# Neurospora crassa dapB, Probable dipeptidyl-aminopeptidase B

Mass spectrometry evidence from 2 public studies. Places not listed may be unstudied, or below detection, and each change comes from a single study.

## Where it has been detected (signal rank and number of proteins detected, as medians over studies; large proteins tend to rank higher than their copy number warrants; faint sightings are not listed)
- cultured cells  no. 1700 of 3600 (1 study)
- conidia  no. 1800 of 3600 (1 study)
- mycelium  no. 2000 of 3600 (1 study)